Arabidopsis thaliana At3g56120 (tRNA (guanine(37)-N(1))-methyltransferase 1)

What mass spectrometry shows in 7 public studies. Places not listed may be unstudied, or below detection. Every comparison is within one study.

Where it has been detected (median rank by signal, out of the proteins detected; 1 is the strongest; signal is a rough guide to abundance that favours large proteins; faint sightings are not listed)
* embryo  no. 610 of 1900 (1 study)
* seed  no. 2600 of 7800 (1 study)
* seedling  no. 3100 of 5500 (2 studies, 2900 to 3300)
* cell suspension culture  no. 3300 of 4800 (1 study)

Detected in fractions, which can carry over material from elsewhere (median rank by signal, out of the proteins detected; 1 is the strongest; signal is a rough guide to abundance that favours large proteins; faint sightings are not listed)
* cell suspension culture, soluble fraction  no. 1600 of 6000 (1 study)

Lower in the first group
* nitrogen starvation vs control with nitrogen, in atg5 knockout, in Arabidopsis thaliana plants: 1.5× (n=4)